Title: Staphylococcus aureus UPF0478 protein SAOUHSC_01855 (SAOUHSC_01855) [Q2G247]

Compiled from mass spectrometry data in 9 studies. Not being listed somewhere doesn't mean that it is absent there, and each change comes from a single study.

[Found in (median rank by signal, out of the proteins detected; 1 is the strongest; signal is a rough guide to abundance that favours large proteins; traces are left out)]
- cultured cells | #140 of 1500 (8 studies, middle half 82 to 220)

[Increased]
- ciprofloxacin-resistant Staphylococcus aureus (strain NCTC 8325 background); A549 cell infection environment vs TSB medium: 1.5x (n=3)

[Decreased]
- Staphylococcus aureus USA300 JE2 strains grown in Mueller-Hinton broth; monensin-resistant mutant 2 vs susceptible parent strain: 2.6x (n=2)
- Staphylococcus aureus USA300 JE2 strains grown in Mueller-Hinton broth; monensin-resistant mutant 3 vs susceptible parent strain: 1.5x (n=2)
- Staphylococcus aureus USA300 JE2 strains grown in Mueller-Hinton broth; monensin-resistant mutant 4 vs susceptible parent strain: 2.7x (n=2)
- Staphylococcus aureus NCTC 8325 cultures in stationary growth phase; 3.13 µM I16 vs DMSO, stationary phase: 1.6x (n=3)

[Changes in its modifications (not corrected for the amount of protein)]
- S103 phosphorylation (Q2G247): Staphylococcus aureus cultures exposed to acidic DMEM; stp deletion vs wild type: 2.1x higher (n=4)
- S103 phosphorylation (Q2G247): Staphylococcus aureus NCTC 8325 cells; acidic pH 5.5 vs pH 7.4, wild type: 1.8x lower (n=4)
- S78 phosphorylation (Q2G247): Staphylococcus aureus NCTC 8325 cells; acidic pH 5.5 vs pH 7.4, wild type: 2.3x lower (n=4)
- S95 phosphorylation (Q2G247): Staphylococcus aureus NCTC 8325 cells; acidic pH 5.5 vs pH 7.4, wild type: 2.7x lower (n=4)
- S96 phosphorylation (Q2G247): Staphylococcus aureus NCTC 8325 cells; acidic pH 5.5 vs pH 7.4, wild type: 2.2x lower (n=4)
- T105 phosphorylation (Q2G247): Staphylococcus aureus NCTC 8325 cells; acidic pH 5.5 vs pH 7.4, wild type: 2.6x lower (n=4)
- T151 phosphorylation (Q2G247): Staphylococcus aureus cultures exposed to acidic DMEM; stp deletion vs wild type: 59x higher (n=4)
- T151 phosphorylation (Q2G247): Staphylococcus aureus cultures exposed to acidic DMEM; pknB deletion vs wild type: 1.6x lower (n=4)
- T151 phosphorylation (Q2G247): Staphylococcus aureus NCTC 8325 cells; stp deletion vs wild type, both at pH 5.5: 48x higher (n=4)
- T52 phosphorylation (Q2G247): Staphylococcus aureus NCTC 8325 cells; stp deletion vs wild type, both at pH 5.5: 24x higher (n=4)
- T52 phosphorylation (Q2G247): Staphylococcus aureus NCTC 8325 cells; acidic pH 5.5 vs pH 7.4, wild type: 4.6x higher (n=4)
- T92 phosphorylation (Q2G247): Staphylococcus aureus cultures exposed to acidic DMEM; stp deletion vs wild type: 7.6x higher (n=4)
- T92 phosphorylation (Q2G247): Staphylococcus aureus NCTC 8325 cells; stp deletion vs wild type, both at pH 5.5: 12x higher (n=4)
- Y157 phosphorylation (Q2G247): Staphylococcus aureus cultures exposed to acidic DMEM; stp deletion vs wild type: 4.5x lower (n=4)